## NCU09090 Phosphopantothenate-cysteine ligase, Neurospora crassa

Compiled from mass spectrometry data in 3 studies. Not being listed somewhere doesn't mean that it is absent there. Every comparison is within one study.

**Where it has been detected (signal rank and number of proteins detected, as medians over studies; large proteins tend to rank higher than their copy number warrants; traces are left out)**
mycelium	no. 1000 of 3600 (1 study)
conidia	no. 1000 of 3600 (1 study)
cultured cells	no. 1400 of 3200 (2 studies, 950 to 1800)